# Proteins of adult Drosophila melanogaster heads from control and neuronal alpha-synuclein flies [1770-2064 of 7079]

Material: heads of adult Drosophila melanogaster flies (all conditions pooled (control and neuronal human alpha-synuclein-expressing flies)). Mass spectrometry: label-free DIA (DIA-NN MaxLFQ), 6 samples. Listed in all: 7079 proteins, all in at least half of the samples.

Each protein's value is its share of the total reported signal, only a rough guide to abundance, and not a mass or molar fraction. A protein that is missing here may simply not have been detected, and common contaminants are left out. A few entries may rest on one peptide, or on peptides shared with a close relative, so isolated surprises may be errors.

• HL02234p (Vajk3) [73 ppm]
• LD21067p (PAPLA1) [72 ppm]
• Xylulose kinase (Dmel\CG3534) [72 ppm]
• IP04187p (witty) [72 ppm]
• Uncharacterized protein, isoform C (CG11625) [72 ppm]
• GH09096p (cyri) [72 ppm]
• Sarcosine dehydrogenase (Sardh) [72 ppm]
• Cuticular protein 67B (Cpr67B) [72 ppm]
• Abelson interacting protein, isoform D (Abi) [72 ppm]
• GEO12033p1 (Dmel\CG16986) [72 ppm]
• CTP:phosphoethanolamine cytidylyltransferase (Pect) [72 ppm]
• Isoleucyl-tRNA synthetase (IleRS) [72 ppm]
• Guanylate binding protein 128up (128up) [72 ppm]
• Ergic53, isoform A (ergic53) [72 ppm]
• GEO13385p1 (Dmel\CG13056) [72 ppm]
• Lissencephaly-1 homolog (Lis-1) [71 ppm]
• FI01450p (Dmel\CG5162) [71 ppm]
• Uncharacterized protein, isoform A (CG33091) [71 ppm]
• Prefoldin subunit 3 (mgr) [71 ppm]
• Persulfide dioxygenase ETHE1, mitochondrial (CG30022;CG30023) [71 ppm]
• Armadillo repeat-containing protein 6 homolog (CG5721) [71 ppm]
• RH72336p (Vps2) [71 ppm]
• trypsin (SP99) [71 ppm]
• RING-type E3 ubiquitin transferase (Dmel\CG11414) [71 ppm]
• Cuticular protein 64Ac (Cpr64Ac) [71 ppm]
• Msr-110, isoform C (Msr-110) [71 ppm]
• GEO08194p1 (BcDNA:RE74890) [71 ppm]
• Oxysterol-binding protein (Osbp) [71 ppm]
• Integrin alpha-PS2 (if) [71 ppm]
• Ubiquitin carboxyl-terminal hydrolase 7 (Usp7) [71 ppm]
• Neuropeptide-like 2 (Nplp2) [70 ppm]
• Transmembrane emp24 domain-containing protein eca (eca) [70 ppm]
• F-actin-capping protein subunit beta (cpb) [70 ppm]
• Calcium uniporter protein, mitochondrial (MCU) [70 ppm]
• FI14214p (BcDNA:SD01241) [70 ppm]
• Cold shock domain-containing protein CG9705 (CG9705) [70 ppm]
• Septin (Septin4) [70 ppm]
• GH18858p (EG:103E12.2) [70 ppm]
• Lipid droplet defective, isoform E (CG32516) [70 ppm]
• Mind-meld, isoform J (mmd) [70 ppm]
• Guanylate cyclase (Gycbeta100B) [70 ppm]
• General odorant-binding protein 83a (Obp83a) [70 ppm]
• Chitinase-like protein Idgf3 (Idgf3) [70 ppm]
• GH08048p (Dmel\CG1774) [70 ppm]
• LD35843p (Dmel\CG8187) [70 ppm]
• Protein SET (Set) [69 ppm]
• Diuretic hormone 44 receptor 2, isoform B (Dh44-R2) [69 ppm]
• non-specific serine/threonine protein kinase (GckIII) [69 ppm]
• Eukaryotic translation initiation factor 5B (eIF5B) [69 ppm]
• Cuticular protein 47Ea (Cpr47Ea) [69 ppm]
• GH08893p (Dmel\CG11790) [69 ppm]
• Neurotactin (Nrt) [69 ppm]
• Secretory 31, isoform D (Sec31) [69 ppm]
• Uncharacterized protein, isoform M (CG8154) [69 ppm]
• Dumpy, isoform Q (dpy) [69 ppm]
• Peroxiredoxin 6005 (Prx6005) [69 ppm]
• Armadillo segment polarity protein (arm) [68 ppm]
• FI03416p (Ugt37D1) [68 ppm]
• Uncharacterized protein, isoform A (Dmel\CG9098) [68 ppm]
• Probable aminoacyl tRNA synthase complex-interacting multifunctional protein 2 (AIMP2) [68 ppm]
• Cell adhesion molecule Dscam1 (Dscam1) [68 ppm]
• GH01142p (Dmel\CG11400) [68 ppm]
• Nuclear protein localization protein 4 homolog (Npl4) [68 ppm]
• GH11193p (Rab18) [68 ppm]
• NAD kinase 2, mitochondrial (Dmel\CG8080) [68 ppm]
• Enhancer of mRNA-decapping protein 4 homolog (Ge-1) [68 ppm]
• Methionine aminopeptidase 2 (und) [68 ppm]
• Mitochondrial import inner membrane translocase subunit TIM14 (Tim14) [68 ppm]
• N-acetylneuraminate-9-phosphate synthase (Nans) [68 ppm]
• Jitterbug, isoform N (jbug) [68 ppm]
• GH21273p (BEST:LD29996) [68 ppm]
• GH15894p (cg2736) [68 ppm]
• Serine protease inhibitor 88Ea (Spn88Ea) [68 ppm]
• LD24471p (LD24471) [67 ppm]
• Eukaryotic peptide chain release factor subunit 1 (eRF1) [67 ppm]
• Bifunctional phosphopantetheine adenylyltransferase - Dephospho-CoA kinase (Ppat-Dpck) [67 ppm]
• NIF3-like protein 1 (anon-35F/36A) [67 ppm]
• Testin (Tes) [67 ppm]
• LD42595p (pasi2) [67 ppm]
• Trailer hitch, isoform H (tral) [67 ppm]
• Peptidoglycan-recognition protein SB1 (PGRP-SB1) [67 ppm]
• GEO10024p1 (inaF-B) [67 ppm]
• Protein Rae1 (Rae1) [67 ppm]
• Lysophospholipid acyltransferase 5 (nes) [67 ppm]
• Nodal modulator 3 (Dmel\CG1371) [67 ppm]
• Spermathreecae, isoform F (sp3) [67 ppm]
• GH06117p (pst) [67 ppm]
• GM14292p (Dmel\CG11444) [67 ppm]
• Phospholipase A2 activator protein, isoform A (Plap) [67 ppm]
• WD repeat domain phosphoinositide-interacting protein 2 (Atg18a) [66 ppm]
• Alpha-Esterase-1 (alpha-Est1) [66 ppm]
• GEO05642p1 (wrm1) [66 ppm]
• Pyridoxal-dependent decarboxylase domain-containing protein 1 (Dmel\CG1486) [66 ppm]
• Polymerase (DNA-directed), delta interacting protein 2, isoform B (POLDIP2) [66 ppm]
• Glutamine-dependent NAD(+) synthetase (Nadsyn) [66 ppm]
• GH23568p (parvin) [66 ppm]
• Ras-related protein Rab-14 (Rab14) [66 ppm]
• Blistery, isoform A (by) [66 ppm]
• RE14391p (Sec63) [66 ppm]
• RE48687p (Dmel\CG13284) [66 ppm]
• LD35289p (Dmel\CG8003) [66 ppm]
• G protein-coupled receptor kinase 1 (Gprk1) [66 ppm]
• GH07444p (Dmel\CG1309) [66 ppm]
• Iron-sulfur cluster assembly 1 homolog, mitochondrial (MagR) [66 ppm]
• Phenoloxidase-activating factor 2 (Dmel\CG8586) [66 ppm]
• Caseinolytic protease chaperone subunit, isoform C (ClpX) [66 ppm]
• LD18904p (schlank) [66 ppm]
• AT17867p (Mtl) [66 ppm]
• Secretory 22, isoform B (Sec22) [66 ppm]
• HL01444p (NimB2) [66 ppm]
• Solute carrier family 12 member 9 (Dmel\CG10413) [66 ppm]
• Glycylpeptide N-tetradecanoyltransferase (Nmt) [65 ppm]
• Transmembrane protein 208 (Tmem208) [65 ppm]
• RE58433p (Creld) [65 ppm]
• LD24073p (Tmx3) [65 ppm]
• Chromator, isoform A (Chro) [65 ppm]
• Hyperkinetic, isoform M (Hk) [65 ppm]
• Cathepsin B1, isoform A (CtsB) [65 ppm]
• RNA helicase (Prp5) [65 ppm]
• Heat shock protein 67B3 (Hsp67Bc) [65 ppm]
• RNA-binding protein cabeza (caz) [65 ppm]
• Flavin-containing monooxygenase (Fmo-1) [65 ppm]
• GH04942p (nahoda) [65 ppm]
• Cytochrome P450 4p1 (Cyp4p1) [65 ppm]
• No long nerve cord, isoform C (nolo) [65 ppm]
• Protein turtle (tutl) [65 ppm]
• Protein windpipe (wdp) [65 ppm]
• Klaroid protein (koi) [65 ppm]
• Supporter of activation of yellow protein (e(y)3) [65 ppm]
• Probable cytochrome P450 6a23 (Cyp6a23) [65 ppm]
• LD35927p (Dmel\CG2258) [65 ppm]
• Cuticular protein 73D, isoform B (Cpr73D) [65 ppm]
• Complex I-ESSS (NP15.6) [65 ppm]
• DNA-directed RNA polymerase II subunit RPB2 (Polr2B) [65 ppm]
• Megalin, isoform A (mgl) [65 ppm]
• LD20793p (PeriA) [65 ppm]
• DNA damage-binding protein 1 (pic) [65 ppm]
• Calcium-independent phospholipase A2 VIA, isoform B (iPLA2-VIA) [65 ppm]
• Probable cytochrome P450 12a5, mitochondrial (Cyp12a5) [64 ppm]
• IST1 homolog (Ist1) [64 ppm]
• LD45860p (REG) [64 ppm]
• Uncharacterized protein, isoform A (Dmel\CG3164) [64 ppm]
• Hephaestus, isoform Y (heph) [64 ppm]
• Cleavage and polyadenylation specificity factor subunit 5 (Cpsf5) [64 ppm]
• Canopy b (CNPYb) [64 ppm]
• FI18122p1 (Snx1) [64 ppm]
• Putative inorganic phosphate cotransporter (Picot) [64 ppm]
• Exchange protein directly activated by cAMP, isoform E (Epac) [64 ppm]
• ER membrane protein complex subunit 6 (EMC6) [64 ppm]
• LD33138p (Mtx2) [64 ppm]
• Probable methylthioribulose-1-phosphate dehydratase (CG11134) [64 ppm]
• Glycine N-methyltransferase (Gnmt) [64 ppm]
• LD43819p (Dmel\CG1416) [64 ppm]
• GEO09635p1 (Dmel\CG13315) [64 ppm]
• CIN85 and CD2AP related, isoform J (cindr) [64 ppm]
• Large ribosomal subunit protein bL9m (mRpL9) [64 ppm]
• 3-hydroxy-3-methylglutaryl coenzyme A synthase (Hmgs) [63 ppm]
• AT27578p (rin) [63 ppm]
• Ribose-5-phosphate isomerase (Rpi) [63 ppm]
• Guanine nucleotide-binding protein subunit gamma-1 (Ggamma1) [63 ppm]
• ALG1, chitobiosyldiphosphodolichol beta-mannosyltransferase (Alg1) [63 ppm]
• LD23856p (FBgn 33734) [63 ppm]
• ER membrane protein complex subunit 3 (EMC3) [63 ppm]
• Dipeptidase C, isoform A (Dip-C) [63 ppm]
• Protein jagunal (jagn) [63 ppm]
• Elongin B (EloB) [63 ppm]
• FI02011p (Dmel\CG7800) [63 ppm]
• Dementin, isoform H (Dmtn) [63 ppm]
• Uncharacterized protein (Dmel\CG13022) [63 ppm]
• 3',5'-cyclic-AMP phosphodiesterase, isoform I (dnc) [63 ppm]
• FI17510p1 (Dmel\CG9917) [63 ppm]
• BcDNA.GH11023 (Nulp1) [63 ppm]
• GH04846p (RagA-B) [63 ppm]
• RNA-binding protein 4F (Rnp4F) [63 ppm]
• Nuclear pore complex protein Nup154 (Nup154) [63 ppm]
• Helicase with zinc finger, isoform B (Helz) [63 ppm]
• Uncharacterized protein, isoform C (Dmel\CG11883) [62 ppm]
• Phenylalanine--tRNA ligase alpha subunit (alpha-PheRS) [62 ppm]
• FI18007p1 (Dmel\CG8192) [62 ppm]
• Trafficking protein particle complex subunit (Bet3) [62 ppm]
• General odorant-binding protein 56d (Obp56d) [62 ppm]
• D-amino acid oxidase 2, isoform A (Daao2) [62 ppm]
• Leucine carboxyl methyltransferase 1 (BG:DS09217.4) [62 ppm]
• Signal recognition particle 54 kDa protein (Srp54k) [62 ppm]
• Dual specificity protein phosphatase (MKP-like) [62 ppm]
• Without children, isoform B (woc) [62 ppm]
• Loss of visual transmission (lovit) [62 ppm]
• IP09724p (Dmel\CG15877) [62 ppm]
• RE01730p (Swim) [62 ppm]
• Uncharacterized protein, isoform C (Dmel\CG1208) [62 ppm]
• ENL/AF9-related, isoform B (ear) [62 ppm]
• EG:152A3.5 protein (Fbgn0003116 (pn) [62 ppm]
• Stardust, isoform G (sdt) [62 ppm]
• Serrate RNA effector molecule homolog (Ars2) [62 ppm]
• GH25466p (Dmel\CG7724) [62 ppm]
• Enoyl-CoA delta isomerase 1, mitochondrial (Dmel\CG4594) [62 ppm]
• Phospholipid scramblase (scramb2) [61 ppm]
• P-element somatic inhibitor, isoform C (Psi) [61 ppm]
• eIF-2B GDP-GTP exchange factor subunit alpha (eIF2Balpha) [61 ppm]
• Probable cytochrome P450 6a21 (Cyp6a21) [61 ppm]
• Sulfurtransferase (Dmel\CG12279) [61 ppm]
• Aspartyl beta-hydroxylase, isoform L (Asph) [61 ppm]
• Alphabet, isoform E (alph) [61 ppm]
• Endoplasmic reticulum junction formation protein lunapark (Lnpk) [61 ppm]
• Set1/Ash2 histone methyltransferase complex subunit ASH2 (ash2) [61 ppm]
• GEO07746p1 (Pfdn1) [61 ppm]
• MIP24391p (Dmel\CG8541) [61 ppm]
• FI02158p (Dmel\CG40470) [61 ppm]
• Adrenodoxin-like protein 2, mitochondrial (Fdx2) [61 ppm]
• RE55542p (yellow-e) [61 ppm]
• cAMP-dependent protein kinase catalytic subunit 3 (Pka-C3) [61 ppm]
• DEAD-box helicase Dbp80 (Dbp80) [61 ppm]
• Dehydrogenase/reductase SDR family protein 7-like (CG7601) [61 ppm]
• N(Alpha)-acetyltransferase 15/16, isoform A (Naa15-16) [61 ppm]
• GH05812p (qkr58E-1) [61 ppm]
• AT30094p (Dmel\CG31717) [61 ppm]
• ATP-dependent Clp protease proteolytic subunit (ClpP) [60 ppm]
• Ccp84Ag (Ccp84Ag) [60 ppm]
• COP9 signalosome complex subunit 6 (CSN6) [60 ppm]
• Proteasome assembly chaperone 2 (Dmel\CG12321) [60 ppm]
• LD36024p (Dmel\CG6398) [60 ppm]
• Cysteine--tRNA ligase, cytoplasmic (CysRS) [60 ppm]
• GH23275p (Dmel\CG2246) [60 ppm]
• AMP-activated protein kinase alpha subunit, isoform A (AMPKalpha) [60 ppm]
• Gamma-butyrobetaine dioxygenase (Dmel\CG14630) [60 ppm]
• 5'-nucleotidase domain-containing protein 1 (Nt5a) [60 ppm]
• Trithorax group protein osa (osa) [60 ppm]
• 35 kDa nucleoporin (Dmel\CG1421) [60 ppm]
• Thioredoxin domain-containing protein 17 (cl) [60 ppm]
• Uncharacterized protein, isoform T (10737) [60 ppm]
• Adenine phosphoribosyltransferase (Aprt) [60 ppm]
• Phosphoglucomutase 2a (Pgm2a) [60 ppm]
• Probable small nuclear ribonucleoprotein E (SmE) [60 ppm]
• Protein-serine/threonine phosphatase (PpD3) [60 ppm]
• Platelet-activating factor acetylhydrolase IB subunit beta homolog (Paf-AHalpha) [60 ppm]
• Uncharacterized protein, isoform A (NP_649372) [60 ppm]
• Lipid droplet-associated hydrolase (sturkopf) [60 ppm]
• 18 wheeler (18w) [60 ppm]
• Dolichol-phosphate mannosyltransferase subunit 1 (Dpm1) [60 ppm]
• GH16429p (RagC-D) [60 ppm]
• Venom dipeptidyl peptidase 4 (CG9059) [60 ppm]
• RNA helicase aquarius (CG14729) [60 ppm]
• Calcyclin-binding protein (Dmel\CG3226) [60 ppm]
• GH16843p (CG2159) [60 ppm]
• Lysine ketoglutarate reductase (LKRSDH) [60 ppm]
• GH04039p (Dmel\CG3625) [59 ppm]
• Hepatocyte growth factor-regulated tyrosine kinase substrate (Hrs) [59 ppm]
• RE03989p (Dmel\CG6830) [59 ppm]
• Glutathione transferase (Dmel\CG33177) [59 ppm]
• Probable phosphorylase b kinase regulatory subunit alpha (CG7766) [59 ppm]
• La protein homolog (La) [59 ppm]
• FI18641p1 (Gli) [59 ppm]
• Elongation factor Tu, mitochondrial (mEFTu2) [59 ppm]
• HemK methyltransferase 1, isoform A (HemK1) [59 ppm]
• ER membrane protein complex subunit 2 (EMC2B) [59 ppm]
• Neurocalcin homolog (Nca) [59 ppm]
• Ethanolamine kinase (eas) [59 ppm]
• MIP06432p1 (Dmel\CG34325) [59 ppm]
• Leucyl-tRNA synthetase (LeuRS) [59 ppm]
• Tomosyn, isoform C (Tomosyn) [59 ppm]
• Phosphomannomutase (Pmm2) [59 ppm]
• FI04531p (dCat-4) [59 ppm]
• LD31969p (anon-EST:fe1H12) [59 ppm]
• FI23714p1 (Nrd1) [58 ppm]
• Octopamine receptor beta-2R (Octbeta2R) [58 ppm]
• Phosphatidylinositol 4-kinase III alpha, isoform D (Pi4KIIIalpha) [58 ppm]
• RH04334p (Vajk2) [58 ppm]
• Dual specificity calcium/calmodulin-dependent 3',5'-cyclic nucleotide phosphodiesterase 1 (Pde1c) [58 ppm]
• Nedd8-conjugating enzyme UbcE2M (UbcE2M) [58 ppm]
• Translocation protein SEC62 (Trp1) [58 ppm]
• Protein Pixie (pix) [58 ppm]
• Gamma-soluble NSF attachment protein (gammaSnap2) [58 ppm]
• Protein white (w) [58 ppm]
• FI04421p (Dmel\CG3246) [58 ppm]
• Kainate-type ionotropic glutamate receptor subunit 1D (KaiR1D) [58 ppm]
• Large ribosomal subunit protein mL66 (mRpS18A) [58 ppm]
• PX domain-containing protein kinase-like protein (Dmel\CG8726) [58 ppm]
• Otefin (Ote) [58 ppm]
• propanoyl-CoA C-acyltransferase (Dmel\CG17597) [58 ppm]
• Putative lipoyltransferase 2, mitochondrial (Lipt2) [58 ppm]
• Fife, isoform D (Fife) [58 ppm]
• Nuclear pore membrane glycoprotein 210 (Gp210) [58 ppm]
• Protein chiffon (chif) [58 ppm]
• choline-phosphate cytidylyltransferase (Pcyt2) [58 ppm]
• Glucosidase 1, isoform B (GCS1) [58 ppm]
• Uncharacterized protein (Dmel\CG43092) [58 ppm]
• Sulfhydryl oxidase (Qsox1) [57 ppm]
• RIC3 acetylcholine receptor chaperone, isoform C (RIC-3) [57 ppm]
• GH27779p (CG15359) [57 ppm]
• Protein spaetzle (spz) [57 ppm]
• Glucosidase 2 subunit beta (GCS2beta) [57 ppm]
• Pre-mRNA-processing factor 19 (Prp19) [57 ppm]
• High mobility group protein D (HmgD) [57 ppm]
• GM01152p (Dmel\CG3040) [57 ppm]
• Uncharacterized protein, isoform A (Dmel\CG12531) [57 ppm]